EZR Ezrin in Oryctolagus cuniculus

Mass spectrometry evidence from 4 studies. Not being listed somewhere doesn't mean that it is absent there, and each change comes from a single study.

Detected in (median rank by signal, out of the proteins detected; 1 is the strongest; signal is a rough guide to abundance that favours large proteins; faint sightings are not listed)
- seminal plasma [#180 of 460 (1 study)]
- heart left ventricle [#620 of 4300 (1 study)]
- adipose-derived mesenchymal stem cells [#570 of 1800 (1 study)]
- liver (Oryctolagus cuniculus with Rabbit haemorrhagic disease virus) [#780 of 1200 (1 study)]
- liver [#780 of 1100 (1 study)]